== Debaryomyces hansenii proteome at 2.4 M sodium chloride compared with no added salt [1-120 of 240] ==

Debaryomyces hansenii is a yeast that tolerates high salt by exporting sodium and accumulating compatible solutes such as glycerol and arabitol. Cultures grown in 2.4 M NaCl were compared with cultures without added salt, both harvested in exponential growth. Whole-cell proteins were quantified by label-free data-independent acquisition.

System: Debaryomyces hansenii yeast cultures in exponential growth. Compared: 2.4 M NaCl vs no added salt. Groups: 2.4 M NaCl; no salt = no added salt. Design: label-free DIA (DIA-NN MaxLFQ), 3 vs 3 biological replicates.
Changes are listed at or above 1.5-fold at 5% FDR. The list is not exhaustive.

Of 2127 proteins compared, 148 were higher and 92 lower in “2.4 M NaCl” than in “no salt”.

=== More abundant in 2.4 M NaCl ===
{"symbol": "DEHA2A01518g", "protein_name": "DEHA2A01518p", "factor": "32x", "consistent_replicates": "3/3", "q": "4e-06"}
{"symbol": "DEHA2A01408g", "protein_name": "Formate dehydrogenase", "factor": "22x", "consistent_replicates": "3/3", "q": "3e-05"}
{"symbol": "DEHA2A07194g", "protein_name": "Uricase", "factor": "19x", "consistent_replicates": "3/3", "q": "5e-06"}
{"symbol": "DEHA2C02552g", "protein_name": "P-type Na(+) transporter", "factor": "10x", "consistent_replicates": "3/3", "q": "5e-06"}
{"symbol": "DEHA2A12144g", "protein_name": "D-arabinitol 2-dehydrogenase [ribulose-forming]", "factor": "8x", "consistent_replicates": "3/3", "q": "4e-05"}
{"symbol": "DEHA2D03520g", "protein_name": "Ornithine transcarbamylase", "factor": "7.2x", "consistent_replicates": "3/3", "q": 0.0003}
{"symbol": "DEHA2G09108g", "protein_name": "P-type Na(+) transporter", "factor": "6.7x", "consistent_replicates": "3/3", "q": "5e-06"}
{"symbol": "DEHA2B12870g", "protein_name": "Protein-lysine N-methyltransferase", "factor": "6.1x", "consistent_replicates": "3/3", "q": 0.003}
{"symbol": "DEHA2B07612g", "protein_name": "Allantoicase", "factor": "5.1x", "consistent_replicates": "3/3", "q": "4e-06"}
{"symbol": "FDC1", "protein_name": "Ferulic acid decarboxylase 1", "factor": "5.1x", "consistent_replicates": "3/3", "q": 0.0002}
{"symbol": "DEHA2B02420g", "protein_name": "Citrulline--aspartate ligase", "factor": "4.4x", "consistent_replicates": "3/3", "q": "4e-06"}
{"symbol": "DEHA2F01716g", "protein_name": "DEHA2F01716p", "factor": "4.2x", "consistent_replicates": "3/3", "q": 0.0003}
{"symbol": "DEHA2F00792g", "protein_name": "DEHA2F00792p", "factor": "4.2x", "consistent_replicates": "3/3", "q": "6e-06"}
{"symbol": "DEHA2D05346g", "protein_name": "DEHA2D05346p", "factor": "4.2x", "consistent_replicates": "3/3", "q": "5e-05"}
{"symbol": "DEHA2B00572g", "protein_name": "DEHA2B00572p", "factor": "3.8x", "consistent_replicates": "3/3", "q": "3e-05"}
{"symbol": "DEHA2G15642g", "protein_name": "glutamate synthase (NADH)", "factor": "3.7x", "consistent_replicates": "3/3", "q": "5e-06"}
{"symbol": "DEHA2F01100g", "protein_name": "Fructose-bisphosphatase", "factor": "3.5x", "consistent_replicates": "3/3", "q": "6e-05"}
{"symbol": "DEHA2E01694g", "protein_name": "Alanine--glyoxylate aminotransferase", "factor": "3.5x", "consistent_replicates": "3/3", "q": "2e-05"}
{"symbol": "DEHA2B07458g", "protein_name": "Beta-glucosidase", "factor": "3.4x", "consistent_replicates": "3/3", "q": 0.03}
{"symbol": "CPA1", "protein_name": "Carbamoyl phosphate synthase arginine-specific small chain", "factor": "3.3x", "consistent_replicates": "3/3", "q": 0.0004}
{"symbol": "DEHA2C12056g", "protein_name": "DEHA2C12056p", "factor": "3.2x", "consistent_replicates": "3/3", "q": 0.004}
{"symbol": "DEHA2C01562g", "protein_name": "DEHA2C01562p", "factor": "2.9x", "consistent_replicates": "3/3", "q": 0.002}
{"symbol": "DEHA2E00484g", "protein_name": "DEHA2E00484p", "factor": "2.9x", "consistent_replicates": "3/3", "q": 0.0003}
{"symbol": "DEHA2G21362g", "protein_name": "DEHA2G21362p", "factor": "2.8x", "consistent_replicates": "3/3", "q": 0.003}
{"symbol": "DEHA2E05148g", "protein_name": "DEHA2E05148p", "factor": "2.8x", "consistent_replicates": "3/3", "q": 0.001}
{"symbol": "DEHA2A03542g", "protein_name": "Dihydroxyacetone kinase", "factor": "2.8x", "consistent_replicates": "3/3", "q": "2e-05"}
{"symbol": "DEHA2B11682g", "protein_name": "DEHA2B11682p", "factor": "2.7x", "consistent_replicates": "3/3", "q": 0.008}
{"symbol": "DEHA2E10054g", "protein_name": "DEHA2E10054p", "factor": "2.6x", "consistent_replicates": "3/3", "q": 0.009}
{"symbol": "DEHA2E01364g", "protein_name": "DEHA2E01364p", "factor": "2.6x", "consistent_replicates": "3/3", "q": 0.001}
{"symbol": "DEHA2C06886g", "protein_name": "Methylmalonate-semialdehyde dehydrogenase (CoA acylating)", "factor": "2.6x", "consistent_replicates": "3/3", "q": 0.004}
{"symbol": "DEHA2C05412g", "protein_name": "Carbamoyl phosphate synthase arginine-specific large chain", "factor": "2.6x", "consistent_replicates": "3/3", "q": 0.0001}
{"symbol": "DEHA2C02288g", "protein_name": "NAD(P)H-hydrate epimerase", "factor": "2.5x", "consistent_replicates": "3/3", "q": 0.001}
{"symbol": "DEHA2F10736g", "protein_name": "Acetylglutamate kinase", "factor": "2.5x", "consistent_replicates": "3/3", "q": "3e-05"}
{"symbol": "DEHA2C17204g", "protein_name": "Glutamate dehydrogenase", "factor": "2.5x", "consistent_replicates": "3/3", "q": "6e-05"}
{"symbol": "DEHA2D12782g", "protein_name": "DEHA2D12782p", "factor": "2.5x", "consistent_replicates": "3/3", "q": 0.008}
{"symbol": "DEHA2C11858g", "protein_name": "DEHA2C11858p", "factor": "2.4x", "consistent_replicates": "3/3", "q": 0.003}
{"symbol": "DEHA2G04312g", "protein_name": "DEHA2G04312p", "factor": "2.4x", "consistent_replicates": "3/3", "q": 0.008}
{"symbol": "DEHA2C02376g", "protein_name": "Galactose-1-phosphate uridylyltransferase", "factor": "2.3x", "consistent_replicates": "3/3", "q": 0.003}
{"symbol": "DEHA2B06556g", "protein_name": "Succinate-semialdehyde dehydrogenase", "factor": "2.3x", "consistent_replicates": "3/3", "q": 0.01}
{"symbol": "DEHA2G06534g", "protein_name": "Beta-glucosidase", "factor": "2.3x", "consistent_replicates": "3/3", "q": 0.02}
{"symbol": "DEHA2F13068g", "protein_name": "D-xylose reductase [NAD(P)H]", "factor": "2.3x", "consistent_replicates": "3/3", "q": 0.0001}
{"symbol": "DEHA2F23078g", "protein_name": "DEHA2F23078p", "factor": "2.3x", "consistent_replicates": "3/3", "q": 0.002}
{"symbol": "DEHA2C03630g", "protein_name": "DEHA2C03630p", "factor": "2.3x", "consistent_replicates": "3/3", "q": 0.0002}
{"symbol": "DEHA2A02750g", "protein_name": "DEHA2A02750p", "factor": "2.2x", "consistent_replicates": "3/3", "q": 0.002}
{"symbol": "DEHA2E17270g", "protein_name": "D-lactate dehydratase", "factor": "2.2x", "consistent_replicates": "3/3", "q": 0.001}
{"symbol": "DEHA2A07700g", "protein_name": "DEHA2A07700p", "factor": "2.2x", "consistent_replicates": "3/3", "q": 0.005}
{"symbol": "DEHA2C13662g", "protein_name": "Arginosuccinase", "factor": "2.2x", "consistent_replicates": "3/3", "q": 0.0001}
{"symbol": "DEHA2G19646g", "protein_name": "Mitochondrial thiamine pyrophosphate carrier 1", "factor": "2.2x", "consistent_replicates": "3/3", "q": 0.002}
{"symbol": "DEHA2C16324g", "protein_name": "4-aminobutyrate aminotransferase", "factor": "2.1x", "consistent_replicates": "3/3", "q": 0.0005}
{"symbol": "DEHA2G05082g", "protein_name": "DEHA2G05082p", "factor": "2.1x", "consistent_replicates": "3/3", "q": 0.007}
{"symbol": "DEHA2E16104g", "protein_name": "DEHA2E16104p", "factor": "2.1x", "consistent_replicates": "3/3", "q": 0.002}
{"symbol": "DEHA2D10076g", "protein_name": "DEHA2D10076p", "factor": "2.1x", "consistent_replicates": "3/3", "q": 0.01}
{"symbol": "DEHA2G03740g", "protein_name": "Aldehyde dehydrogenase 5, mitochondrial", "factor": "2.1x", "consistent_replicates": "3/3", "q": 0.02}
{"symbol": "ARG8", "protein_name": "Acetylornithine aminotransferase, mitochondrial", "factor": "2.1x", "consistent_replicates": "3/3", "q": 0.007}
{"symbol": "DEHA2E12804g", "protein_name": "Adenylyl-sulfate kinase", "factor": "2.1x", "consistent_replicates": "3/3", "q": 0.0001}
{"symbol": "DEHA2E16346g", "protein_name": "DEHA2E16346p", "factor": "2.1x", "consistent_replicates": "3/3", "q": 0.003}
{"symbol": "DEHA2C13354g", "protein_name": "Protein-serine/threonine kinase", "factor": "2.1x", "consistent_replicates": "3/3", "q": 0.0002}
{"symbol": "DEHA2E01804g", "protein_name": "DEHA2E01804p", "factor": "2.1x", "consistent_replicates": "3/3", "q": 0.03}
{"symbol": "DEHA2E13530g", "protein_name": "Malate synthase", "factor": "2x", "consistent_replicates": "3/3", "q": 0.002}
{"symbol": "DEHA2E22748g", "protein_name": "Isocitrate dehydrogenase", "factor": "2x", "consistent_replicates": "3/3", "q": 0.001}

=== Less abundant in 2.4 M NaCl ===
{"gene_name": "DEHA2B15840g", "protein": "DEHA2B15840p", "factor": "16x", "consistent_replicates": "3/3", "q": 0.0009}
{"gene_name": "HEM1", "protein": "5-aminolevulinate synthase, mitochondrial", "factor": "5.8x", "consistent_replicates": "3/3", "q": "6e-06"}
{"gene_name": "DEHA2G20482g", "protein": "Multifunctional fusion protein", "factor": "4.4x", "consistent_replicates": "3/3", "q": 0.0001}
{"gene_name": "DEHA2D04290g", "protein": "DEHA2D04290p", "factor": "4.2x", "consistent_replicates": "3/3", "q": 0.003}
{"gene_name": "DEHA2G05962g", "protein": "Inositol-3-phosphate synthase", "factor": "3.6x", "consistent_replicates": "3/3", "q": 0.01}
{"gene_name": "DEHA2E17952g", "protein": "Proline dehydrogenase", "factor": "3.5x", "consistent_replicates": "3/3", "q": 0.0004}
{"gene_name": "DEHA2B09702g", "protein": "Aminopeptidase", "factor": "3.2x", "consistent_replicates": "3/3", "q": "3e-05"}
{"gene_name": "DEHA2C03476g", "protein": "DEHA2C03476p", "factor": "3.1x", "consistent_replicates": "2/2", "q": 0.02}
{"gene_name": "DEHA2E04642g", "protein": "DEHA2E04642p", "factor": "3x", "consistent_replicates": "3/3", "q": 0.02}
{"gene_name": "DEHA2B14784g", "protein": "low-specificity L-threonine aldolase", "factor": "3x", "consistent_replicates": "3/3", "q": 0.0004}
{"gene_name": "DEHA2C05236g", "protein": "Aspartate transaminase", "factor": "2.9x", "consistent_replicates": "3/3", "q": "2e-05"}
{"gene_name": "DEHA2G24706g", "protein": "Arginase", "factor": "2.7x", "consistent_replicates": "3/3", "q": 0.0002}
{"gene_name": "DEHA2G14300g", "protein": "Squalene epoxidase", "factor": "2.6x", "consistent_replicates": "3/3", "q": 0.003}
{"gene_name": "DEHA2C09196g", "protein": "DEHA2C09196p", "factor": "2.5x", "consistent_replicates": "3/3", "q": 0.0002}
{"gene_name": "DEHA2E14542g", "protein": "DEHA2E14542p", "factor": "2.4x", "consistent_replicates": "3/3", "q": "6e-05"}
{"gene_name": "DEHA2A12430g", "protein": "Carbonic anhydrase", "factor": "2.3x", "consistent_replicates": "2/2", "q": 0.05}
{"gene_name": "DEHA2G24816g", "protein": "Nitric oxide dioxygenase", "factor": "2.3x", "consistent_replicates": "3/3", "q": 0.0008}
{"gene_name": "DEHA2B03366g", "protein": "DEHA2B03366p", "factor": "2.3x", "consistent_replicates": "3/3", "q": 0.02}
{"gene_name": "DEHA2A03476g", "protein": "DEHA2A03476p", "factor": "2.2x", "consistent_replicates": "3/3", "q": 0.006}
{"gene_name": "DEHA2C03828g", "protein": "Alternative oxidase", "factor": "2.2x", "consistent_replicates": "3/3", "q": 0.0008}
{"gene_name": "DEHA2G19844g", "protein": "DEHA2G19844p", "factor": "2.2x", "consistent_replicates": "3/3", "q": "5e-05"}
{"gene_name": "DEHA2B15708g", "protein": "DEHA2B15708p", "factor": "2.1x", "consistent_replicates": "3/3", "q": 0.002}
{"gene_name": "DEHA2D15730g", "protein": "DEHA2D15730p", "factor": "2.1x", "consistent_replicates": "3/3", "q": 0.001}
{"gene_name": "DEHA2D07568g", "protein": "NADH:ubiquinone reductase (non-electrogenic)", "factor": "2.1x", "consistent_replicates": "3/3", "q": "3e-05"}
{"gene_name": "DEHA2F06006g", "protein": "Ornithine aminotransferase", "factor": "2x", "consistent_replicates": "3/3", "q": 0.0001}
{"gene_name": "DEHA2G25014g", "protein": "Nitric oxide dioxygenase", "factor": "2x", "consistent_replicates": "3/3", "q": 0.0001}
{"gene_name": "TRM13", "protein": "tRNA:m(4)X modification enzyme TRM13", "factor": "2x", "consistent_replicates": "3/3", "q": 0.02}
{"gene_name": "DEHA2G15400g", "protein": "Leukotriene A(4) hydrolase", "factor": "2x", "consistent_replicates": "3/3", "q": 0.0009}
{"gene_name": "DEHA2E09614g", "protein": "DEHA2E09614p", "factor": "2x", "consistent_replicates": "3/3", "q": 0.03}
{"gene_name": "DEHA2D04576g", "protein": "DEHA2D04576p", "factor": "2x", "consistent_replicates": "3/3", "q": 0.003}
{"gene_name": "DEHA2C15686g", "protein": "cystathionine gamma-lyase", "factor": "1.9x", "consistent_replicates": "3/3", "q": 0.005}
{"gene_name": "DEHA2D18920g", "protein": "DEHA2D18920p", "factor": "1.9x", "consistent_replicates": "3/3", "q": 0.005}
{"gene_name": "DEHA2C14586g", "protein": "Cystathionine beta-synthase", "factor": "1.9x", "consistent_replicates": "3/3", "q": 0.0003}
{"gene_name": "DEHA2G22286g", "protein": "Histidine kinase", "factor": "1.9x", "consistent_replicates": "3/3", "q": 0.001}
{"gene_name": "DEHA2A11660g", "protein": "DEHA2A11660p", "factor": "1.9x", "consistent_replicates": "3/3", "q": 0.001}
{"gene_name": "SPC24", "protein": "Probable kinetochore protein SPC24", "factor": "1.9x", "consistent_replicates": "3/3", "q": 0.01}
{"gene_name": "DEHA2G14586g", "protein": "aspartyl aminopeptidase", "factor": "1.9x", "consistent_replicates": "3/3", "q": 0.0002}
{"gene_name": "DEHA2C06072g", "protein": "DEHA2C06072p", "factor": "1.8x", "consistent_replicates": "3/3", "q": 0.009}
{"gene_name": "DEHA2D16786g", "protein": "Found in mitochondrial proteome protein 38", "factor": "1.8x", "consistent_replicates": "3/3", "q": 0.0005}
{"gene_name": "TRM82", "protein": "tRNA (guanine-N(7)-)-methyltransferase non-catalytic subunit TRM82", "factor": "1.8x", "consistent_replicates": "3/3", "q": 0.006}
{"gene_name": "DEHA2F10670g", "protein": "ATP-dependent RNA helicase", "factor": "1.8x", "consistent_replicates": "3/3", "q": 0.02}
{"gene_name": "DEHA2G10274g", "protein": "thioredoxin-dependent peroxiredoxin", "factor": "1.8x", "consistent_replicates": "3/3", "q": 0.004}
{"gene_name": "DEHA2D02552g", "protein": "FPP:FPP farnesyltransferase", "factor": "1.7x", "consistent_replicates": "3/3", "q": 0.008}
{"gene_name": "DEHA2D03388g", "protein": "DEHA2D03388p", "factor": "1.7x", "consistent_replicates": "3/3", "q": 0.03}
{"gene_name": "DEHA2F01364g", "protein": "Pyridoxal 5'-phosphate synthase (glutamine hydrolyzing)", "factor": "1.7x", "consistent_replicates": "3/3", "q": 0.02}
{"gene_name": "DEHA2G15686g", "protein": "DEHA2G15686p", "factor": "1.7x", "consistent_replicates": "3/3", "q": 0.0005}
{"gene_name": "DEHA2A05720g", "protein": "DEHA2A05720p", "factor": "1.7x", "consistent_replicates": "3/3", "q": 0.02}
{"gene_name": "DEHA2E01474g", "protein": "Nucleolar GTP-binding protein 2", "factor": "1.7x", "consistent_replicates": "3/3", "q": 0.0004}
{"gene_name": "BNA5", "protein": "Kynureninase", "factor": "1.7x", "consistent_replicates": "3/3", "q": 0.006}
{"gene_name": "DEHA2F02860g", "protein": "DEHA2F02860p", "factor": "1.7x", "consistent_replicates": "3/3", "q": 0.007}
{"gene_name": "DEHA2F25498g", "protein": "DEHA2F25498p", "factor": "1.7x", "consistent_replicates": "3/3", "q": 0.04}
{"gene_name": "DEHA2A13750g", "protein": "DEHA2A13750p", "factor": "1.7x", "consistent_replicates": "3/3", "q": 0.006}
{"gene_name": "DEHA2C16786g", "protein": "U three protein 23", "factor": "1.7x", "consistent_replicates": "3/3", "q": 0.005}
{"gene_name": "DEHA2B01430g", "protein": "DEHA2B01430p", "factor": "1.7x", "consistent_replicates": "3/3", "q": 0.007}
{"gene_name": "DEHA2D14718g", "protein": "DEHA2D14718p", "factor": "1.7x", "consistent_replicates": "3/3", "q": 0.02}
{"gene_name": "DEHA2F09834g", "protein": "Ribosome biogenesis regulatory protein", "factor": "1.7x", "consistent_replicates": "3/3", "q": 0.0008}
{"gene_name": "RLP7", "protein": "Ribosome biogenesis protein RLP7", "factor": "1.7x", "consistent_replicates": "3/3", "q": 0.02}
{"gene_name": "DPH5", "protein": "Diphthine methyl ester synthase", "factor": "1.6x", "consistent_replicates": "3/3", "q": 0.002}
{"gene_name": "EFG1", "protein": "rRNA-processing protein EFG1", "factor": "1.6x", "consistent_replicates": "3/3", "q": 0.02}
{"gene_name": "COX1/aI3", "protein": "Cytochrome c oxidase subunit 1", "factor": "1.6x", "consistent_replicates": "3/3", "q": 0.02}

Two P-type Na+ transporters rise strongly, in line with sodium extrusion under salt stress. Enzymes of arginine and citrulline synthesis (ornithine transcarbamylase, citrulline–aspartate ligase, carbamoyl phosphate synthase small chain) and of purine breakdown (uricase, allantoicase) go up, while arginase, ornithine aminotransferase and proline dehydrogenase go down. Salt-grown cultures grew more slowly, which may contribute to some changes.